Title: PLEOSDRAFT_52152 (E2 ubiquitin-conjugating enzyme) in Pleurotus ostreatus

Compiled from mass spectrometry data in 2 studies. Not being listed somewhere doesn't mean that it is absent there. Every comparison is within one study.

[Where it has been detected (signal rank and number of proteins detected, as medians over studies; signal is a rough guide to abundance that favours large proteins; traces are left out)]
- cultured cells | rank 1400 of 3900 (1 study)

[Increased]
- xylose only vs glucose only as carbon source, in Pleurotus ostreatus mycelium grown in submerged culture: 2.6× (n=2)
- 70% glucose/30% xylose vs glucose only as carbon source, in Pleurotus ostreatus mycelium grown in submerged culture: 1.9× (n=2)
- 30% glucose/70% xylose vs glucose only as carbon source, in Pleurotus ostreatus mycelium grown in submerged culture: 1.6× (n=2)